AP2A2 (AP-2 complex subunit alpha-2), Homo sapiens (entries 1 to 262 of 1051)

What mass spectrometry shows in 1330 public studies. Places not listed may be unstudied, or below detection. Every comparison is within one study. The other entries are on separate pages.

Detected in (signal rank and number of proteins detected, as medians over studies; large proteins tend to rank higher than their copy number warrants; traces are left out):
- temporal cortex: no. 230 of 4800 (2 studies, 180 to 270)
- temporal lobe: no. 210 of 3800 (1 study)
- frontal cortex: no. 230 of 3500 (6 studies, 130 to 610)
- vertebra bone marrow: no. 370 of 5400 (1 study)
- occipital cortex: no. 330 of 3800 (1 study)
- parietal cortex: no. 330 of 3700 (1 study)
- TIG-3 cells: no. 440 of 6700 (1 study)
- HFFF2 cells: no. 450 of 6700 (1 study)
- cerebellum: no. 330 of 3700 (5 studies, 87 to 520)
- cerebral cortex: no. 410 of 5500 (5 studies, 110 to 660)
- motor cortex: no. 310 of 3000 (1 study)
- brain: no. 370 of 4300 (6 studies, 48 to 1300)
- dentate gyrus: no. 400 of 4900 (1 study)
- iPSC-derived macrophages: no. 400 of 4500 (4 studies, 260 to 1300)
- HFFF2 cells (Homo sapiens with Human betaherpesvirus 5): no. 500 of 6800 (1 study)
- medulloblastoma: no. 540 of 7700 (2 studies, 430 to 660)
- adrenal medulla: no. 310 of 2400 (1 study)
- kidney tubulointerstitium: no. 530 of 6800 (1 study)
- pleura: no. 480 of 5500 (1 study)
- SK-HEP-1 cells: no. 400 of 3600 (1 study)
- internal thoracic artery endothelial cells: no. 360 of 3000 (1 study)
- iris: no. 350 of 2800 (1 study)
- decidua: no. 290 of 1900 (1 study)
- BJ fibroblasts: no. 330 of 2500 (1 study)
- cerebellar cortex: no. 260 of 1500 (1 study)
- mitral valve: no. 380 of 3000 (1 study)
- MDA-MB-231-LM2 cells: no. 530 of 5600 (1 study)
- prefrontal cortex: no. 290 of 1600 (3 studies, 210 to 310)
- SNU-423 cells: no. 580 of 6600 (1 study)
- kidney cortex: no. 500 of 4600 (2 studies, 320 to 670)
- MRC-5 cells (Homo sapiens with Simian adenovirus Y25 with Severe acute respiratory syndrome coronavirus 2): no. 570 of 5900 (1 study)
- medulloblastoma tumor: no. 680 of 8300 (1 study)
- SU.86.86 cells: no. 670 of 7900 (1 study)
- dorsolateral prefrontal cortex: no. 400 of 2800 (1 study)
- BJ-5ta cells: no. 610 of 6400 (1 study)
- cultured breast cell line: no. 640 of 6900 (1 study)
- pheochromocytoma cells: no. 470 of 3600 (1 study)
- fibroblasts (Homo sapiens with human cytomegalovirus): no. 640 of 6600 (1 study)
- C3A cells: no. 460 of 3400 (1 study)
- retina: no. 510 of 4100 (2 studies)
- patient-derived tumoroids: no. 650 of 6600 (1 study)
- endothelial cells: no. 530 of 4300 (1 study)
- retinal pigment epithelium: no. 680 of 7100 (1 study)
- iPSC-derived neurons: no. 660 of 6600 (5 studies, 480 to 1700)
- hippocampus: no. 520 of 4100 (4 studies, 320 to 2600)
- A549-hACE2 cells: no. 670 of 6700 (1 study)
- A549 cells (Homo sapiens with Human adenovirus C serotype 5): no. 620 of 5600 (1 study)
- brain microvascular endothelial cells: no. 580 of 4900 (5 studies, 540 to 1600)
- cancer-associated fibroblasts: no. 680 of 6700 (2 studies, 660 to 700)
- cortical organoids: no. 580 of 4900 (4 studies, 380 to 830)
- brain organoids (Homo sapiens with Oropouche virus): no. 600 of 5200 (1 study)
- olfactory bulb: no. 460 of 3000 (2 studies, 340 to 580)
- hESC-derived organoids: no. 720 of 7200 (1 study)
- induced neurons: no. 650 of 5900 (5 studies, 550 to 860)
- skull bone marrow: no. 570 of 4300 (1 study)
- lentoid bodies: no. 810 of 8700 (1 study)
- middle temporal gyrus: no. 500 of 3200 (1 study)
- Hep3B2.1-7 cells: no. 710 of 6600 (1 study)
- cortical neurons: no. 410 of 2200 (1 study)
- pelvis bone marrow: no. 660 of 5500 (1 study)
- A549-hACE2 cells (Homo sapiens with Severe acute respiratory syndrome coronavirus 2): no. 730 of 6700 (1 study)
- iPSC-derived neural cells: no. 810 of 8300 (1 study)
- craniopharyngioma: no. 540 of 3600 (1 study)
- synovial fibroblasts: no. 690 of 6000 (1 study)
- iPSC-derived endothelial cells: no. 750 of 6700 (1 study)
- proximal tubular epithelial cells: no. 730 of 6400 (1 study)
- renal proximal tubular epithelial cells (Homo sapiens with BK polyomavirus): no. 800 of 7500 (1 study)
- iPSC-derived neural stem cells (Homo sapiens with Zika virus): no. 360 of 1500 (1 study)
- pluripotent stem cell-derived neurons: no. 600 of 4100 (1 study)
- white matter: no. 420 of 2000 (6 studies, 160 to 1200)
- Ewing sarcoma xenograft tumors (Homo sapiens with Mus musculus): no. 710 of 5600 (1 study)
- paraganglioma: no. 560 of 3500 (1 study)
- kidney tubular epithelial cells: no. 910 of 9200 (1 study)
- medulla oblongata: no. 520 of 2900 (1 study)
- Panc 10.05 cells: no. 710 of 5500 (1 study)
- MRC-5 cells: no. 660 of 4700 (2 studies, 520 to 800)
- iPSC-derived neuronal cells: no. 840 of 7600 (1 study)
- HFFF-TERT fibroblasts (Homo sapiens with human cytomegalovirus): no. 740 of 5800 (1 study)
- cultured adipocytes: no. 750 of 6000 (1 study)
- HFFF-TERT fibroblasts (Homo sapiens with Human betaherpesvirus 5): no. 820 of 7000 (2 studies, 790 to 850)
- iPSC-derived microglia: no. 680 of 4800 (4 studies, 600 to 760)
- SK-N-BE(2) cells (Homo sapiens with Human alphaherpesvirus 3): no. 740 of 5600 (1 study)
- cholangiocytes: no. 860 of 7500 (1 study)
- bladder cancer cell lines: no. 700 of 4900 (1 study)
- sensorimotor cortex: no. 570 of 3200 (1 study)
- liver sinusoidal endothelial cells: no. 840 of 6800 (1 study)
- metastatic pancreatic ductal adenocarcinoma tumor: no. 850 of 7000 (1 study)
- placental villi (Homo sapiens with Zika virus): no. 580 of 3200 (1 study)
- COR-L24 cells: no. 940 of 8500 (1 study)
- low-grade serous ovarian cancer cells: no. 600 of 3400 (1 study)
- synovial membrane: no. 860 of 7000 (1 study)
- intestinal epithelial cell monolayers: no. 760 of 5500 (1 study)
- Mast97 cells: no. 960 of 8700 (1 study)
- articular chondrocytes: no. 880 of 7200 (1 study)
- renal proximal tubular epithelial cells: no. 900 of 7500 (1 study)
- cardiac endothelial cells: no. 950 of 8400 (1 study)
- A549 cells (Homo sapiens with Simian adenovirus Y25 with Severe acute respiratory syndrome coronavirus 2): no. 840 of 6400 (1 study)
- LGG275 astrocytoma cells: no. 770 of 5300 (1 study)
- Tig120 fibroblasts: no. 620 of 3500 (1 study)
- meninges: no. 560 of 2800 (2 studies, 320 to 800)
- high-grade glioma: no. 630 of 3500 (2 studies, 600 to 650)
- ARPE-19 cells: no. 870 of 6600 (2 studies, 630 to 1100)
- bone marrow mesenchymal stromal cells: no. 750 of 4800 (2 studies, 750 to 760)
- differentiated neurons: no. 620 of 3200 (1 study)
- UM-UC-3 cells: no. 700 of 4100 (2 studies, 310 to 1100)
- MAST109 cells: no. 1000 of 8700 (1 study)
- TT cells: no. 980 of 8100 (1 study)
- KYSE-270 cells: no. 990 of 8300 (1 study)
- gingival fibroblasts (Homo sapiens with Human alphaherpesvirus 1): no. 790 of 5200 (1 study)
- placental villi: no. 630 of 3200 (1 study)
- glioma stem cells: no. 930 of 7000 (3 studies, 920 to 1300)
- LM2 cells: no. 950 of 7400 (1 study)
- A549 cells (Homo sapiens with Influenza B virus): no. 810 of 5300 (1 study)
- OCI-Ly1 cells: no. 990 of 7900 (1 study)
- LS180 cells: no. 1200 of 11000 (1 study)
- Calu-3 cells (Homo sapiens with Severe acute respiratory syndrome coronavirus 2): no. 980 of 7400 (4 studies, 760 to 1200)
- HFFF-TERT fibroblasts: no. 950 of 6900 (2 studies, 830 to 1100)
- midbrain organoids: no. 760 of 4400 (2 studies, 360 to 1100)
- THP-1 macrophages (Homo sapiens with Vaccinia virus): no. 970 of 7200 (1 study)
- brainstem: no. 730 of 4000 (1 study)
- HFFF-TERT fibroblasts (Homo sapiens with Vaccinia virus): no. 960 of 6900 (2 studies, 840 to 1100)
- macrophages: no. 700 of 3600 (2 studies, 640 to 750)
- EA.hy926 cells: no. 1000 of 7900 (2 studies, 670 to 1400)
- intestine: no. 590 of 2600 (1 study)
- kidney endothelial cells: no. 1100 of 8500 (1 study)
- endothelial colony forming cells: no. 1100 of 8300 (1 study)
- skin fibroblasts: no. 750 of 4100 (9 studies, middle half 540 to 1300)
- ME-1 cells: no. 890 of 5800 (1 study)
- adipocytes: no. 720 of 3700 (2 studies, 700 to 740)
- RS4;11 cells: no. 900 of 5800 (1 study)
- dermis: no. 590 of 2500 (2 studies, 160 to 1000)
- hepatic stellate cells: no. 950 of 6400 (1 study)
- thoracic aorta: no. 980 of 6800 (1 study)
- sonicate fluid: no. 620 of 2700 (1 study)
- organotypic epidermis: no. 980 of 6700 (1 study)
- iPSC-derived dopaminergic neurons: no. 1100 of 8800 (1 study)
- hepatocytes: no. 720 of 3500 (7 studies, 670 to 1300)
- astrocytes: no. 770 of 4000 (3 studies, 620 to 1300)
- lung endothelial cells: no. 1100 of 8500 (1 study)
- circulating osteoprogenitor cells: no. 650 of 2900 (1 study)
- prostate cancer organoids: no. 1000 of 7100 (1 study)
- glioblastoma stem cells: no. 670 of 2900 (2 studies, 460 to 880)
- WaGa cells (Homo sapiens with Merkel cell polyomavirus): no. 800 of 4200 (1 study)
- ovarian carcinoma: no. 820 of 4400 (1 study)
- hippocampal graft (Homo sapiens with Mus musculus): no. 1100 of 7600 (1 study)
- placenta barrier model: no. 1000 of 7000 (1 study)
- stem cell-derived cardiomyocyte aggregates: no. 790 of 4000 (1 study)
- HFF-1 cells (Homo sapiens with Human betaherpesvirus 5): no. 890 of 5100 (1 study)
- PSN1 cells: no. 1200 of 8900 (1 study)
- 1321N1 cells: no. 1300 of 11000 (1 study)
- perirhinal cortex: no. 880 of 4900 (1 study)
- pancreatic duct-like organoids: no. 910 of 5200 (2 studies, 860 to 950)
- monocyte-derived dendritic cells: no. 580 of 2100 (1 study)
- liver endothelial cells: no. 1200 of 8400 (1 study)
- iPSC-derived cortical neurons: no. 940 of 5500 (2 studies, 420 to 1500)
- substantia nigra: no. 720 of 3200 (4 studies, 160 to 1200)
- MIA PaCa-2 cells: no. 900 of 5000 (10 studies, middle half 710 to 1200)
- iPSC-derived cardiomyocytes: no. 990 of 6000 (7 studies, 670 to 2000)
- blood outgrowth endothelial cells: no. 1200 of 8300 (1 study)
- iPSC-derived astrocytes (Homo sapiens with JC polyomavirus): no. 1100 of 7600 (1 study)
- NUGC cells: no. 610 of 2200 (1 study)
- valve interstitial cells: no. 1100 of 7600 (1 study)
- SF188 cells: no. 680 of 2800 (1 study)
- kidney: no. 760 of 3400 (6 studies, 190 to 950)
- N/TERT-1 keratinocytes: no. 1100 of 6900 (1 study)
- KCNR cells: no. 1200 of 8700 (1 study)
- fibroblastic foci: no. 680 of 2700 (1 study)
- HFF cells infected with parasites (Toxoplasma gondii with Homo sapiens): no. 840 of 4000 (1 study)
- IGROV1 cells: no. 950 of 5200 (1 study)
- MM6 cells: no. 1000 of 5900 (1 study)
- HUVEC: no. 1100 of 6300 (6 studies, 590 to 1900)
- D283 Med cells: no. 1300 of 9600 (1 study)
- SCC13 cells: no. 880 of 4400 (1 study)
- NCI-H929 cells: no. 1200 of 8500 (1 study)
- Ewing sarcoma cells: no. 1100 of 7300 (1 study)
- SNU-C5 cells (Homo sapiens with Escherichia coli): no. 1300 of 9100 (1 study)
- liver: no. 910 of 4700 (21 studies, middle half 740 to 1100)
- C-28/I2 cells: no. 830 of 3800 (1 study)
- adrenal gland: no. 1100 of 6300 (3 studies, 690 to 1400)
- BT-20 cells: no. 1000 of 6000 (2 studies, 730 to 1400)
- intestinal organoid monolayers (Homo sapiens with microbial community): no. 1100 of 6300 (1 study)
- NCI-H1568 cells: no. 1100 of 7200 (1 study)
- bone marrow stromal stem cells: no. 820 of 3700 (1 study)
- myoblasts: no. 700 of 2700 (2 studies, 620 to 780)
- pancreatic stroma: no. 990 of 5300 (1 study)
- A549 cells (Homo sapiens with Influenza A virus): no. 1100 of 7100 (4 studies, 970 to 1300)
- choroid plexus organoids: no. 1100 of 6300 (1 study)
- urothelial cells (Homo sapiens with BK polyomavirus): no. 1200 of 7500 (1 study)
- myoblasts (Homo sapiens with Zika virus): no. 780 of 3300 (1 study)
- pelvis: no. 1000 of 5400 (1 study)
- enteroids: no. 1100 of 6300 (1 study)
- Calu-3 cells: no. 1200 of 7400 (2 studies, 1100 to 1200)
- bone marrow stromal cells: no. 730 of 2800 (2 studies, 430 to 1000)
- Patu-T cells: no. 720 of 2800 (1 study)
- meibomian gland carcinoma cells: no. 840 of 3800 (1 study)
- pancreatic neuroendocrine neoplasm: no. 1200 of 7000 (1 study)
- pancreas: no. 930 of 4500 (5 studies, 780 to 2500)
- ReN-derived astrocytes: no. 670 of 2300 (1 study)
- tubulointerstitium: no. 500 of 1300 (1 study)
- MO3.13 cells: no. 580 of 1700 (3 studies, 500 to 940)
- Mono-Mac-6 cells: no. 1100 of 6000 (1 study)
- iPSC-derived midbrain dopaminergic neurons: no. 1200 of 6800 (2 studies, 900 to 1400)
- Caco-2 cells: no. 980 of 4900 (6 studies, 220 to 1700)
- SK-MEL-28 cells: no. 1500 of 11000 (1 study)
- glioblastoma tumor: no. 790 of 3100 (1 study)
- 293T cells (Homo sapiens with Severe acute respiratory syndrome coronavirus 2): no. 1200 of 7600 (1 study)
- lung tumor: no. 980 of 4700 (5 studies, 470 to 2200)
- SK-BR-3 cells: no. 950 of 4400 (2 studies, 530 to 1400)
- PeTa cells: no. 870 of 3700 (1 study)
- SGBS preadipocytes: no. 730 of 2600 (1 study)
- SCaBER cells: no. 1100 of 5400 (1 study)
- pancreatic islets: no. 980 of 4700 (3 studies, 480 to 1500)
- Purkinje cells: no. 840 of 3400 (1 study)
- SNU-C5 cells: no. 1300 of 8000 (1 study)
- urothelial cells: no. 1300 of 7500 (1 study)
- HEK293T cells (Homo sapiens with Severe acute respiratory syndrome coronavirus 2): no. 1000 of 5200 (1 study)
- mesangial cells: no. 1200 of 6800 (1 study)
- VCaP cells: no. 1200 of 7100 (1 study)
- NCI-H660 cells: no. 1400 of 9500 (1 study)
- umbilical artery: no. 320 of 500 (1 study)
- OCI-AML5 cells: no. 1100 of 5900 (1 study)
- ovarian tumor: no. 1200 of 7300 (3 studies, 990 to 2000)
- coronary artery endothelial cells: no. 810 of 3100 (3 studies, 530 to 950)
- lung: no. 780 of 2900 (8 studies, middle half 540 to 1400)
- brain endothelial cells: no. 1300 of 8500 (1 study)
- 293T cells: no. 1100 of 5400 (2 studies, 930 to 1200)
- SK-OV-3 cells: no. 1000 of 4800 (3 studies, 510 to 1100)
- ovarian clear cell carcinoma cells: no. 1100 of 6100 (1 study)
- A549 cells: no. 1200 of 6300 (28 studies, middle half 990 to 1600)
- colon mucosa: no. 900 of 3700 (4 studies, 740 to 1200)
- monocyte-derived macrophages: no. 970 of 4300 (9 studies, middle half 680 to 1400)
- iPSC-derived midbrain progenitor cells: no. 1200 of 6700 (1 study)
- trophoblast stem cells: no. 990 of 4400 (1 study)
- LM3 cells: no. 1100 of 5300 (1 study)
- cerebral organoids: no. 1100 of 5700 (8 studies, middle half 800 to 1200)
- induced hepatocytes: no. 1200 of 5900 (1 study)
- HFF-1 cells (Homo sapiens with Monkeypox virus): no. 830 of 3000 (1 study)
- TEX cells: no. 1200 of 6800 (1 study)
- jejunal mucosa: no. 1200 of 6400 (1 study)
- mammary gland: no. 470 of 950 (1 study)
- HPAC cells: no. 1200 of 6100 (1 study)
- monocyte-derived mature dendritic cells (Homo sapiens with Human alphaherpesvirus 2): no. 950 of 3900 (1 study)
- dental pulp stem cells: no. 1000 of 4400 (1 study)
- KG-1a cells: no. 1200 of 6000 (1 study)
- SW1463 cells: no. 1400 of 8600 (1 study)
- Burkitt lymphoma tumor: no. 1100 of 4900 (1 study)
- mature monocyte-derived dendritic cells (Homo sapiens with human herpesvirus 1): no. 940 of 3800 (1 study)
- dermal fibroblasts: no. 1100 of 5300 (10 studies, middle half 1100 to 1500)
- SW1990 cells: no. 1300 of 7000 (1 study)
- cardiac organoids: no. 1100 of 5200 (2 studies, 270 to 2000)
- HBLAK cells: no. 760 of 2400 (1 study)
- Huh7 xenograft tumor (Homo sapiens with Mus musculus): no. 1000 of 4400 (1 study)
- hTERT RPE-1 cells: no. 1300 of 7100 (3 studies, 960 to 1600)
- tumor: no. 1200 of 6200 (1 study)
- EOL-1 cells: no. 1200 of 5900 (1 study)
- iPSC-derived myoblasts: no. 1200 of 5700 (1 study)
- pancreatic β-like cell spheroids: no. 750 of 2400 (1 study)
- pericytes: no. 1300 of 6500 (1 study)
- fibroblasts (Homo sapiens with Murine respirovirus): no. 1300 of 7300 (1 study)
- femoral artery: no. 940 of 3600 (1 study)
- bronchial epithelial cells (Homo sapiens with Severe acute respiratory syndrome coronavirus 2): no. 1200 of 5400 (1 study)
- skeletal muscle myotubes: no. 920 of 3400 (2 studies, 780 to 1100)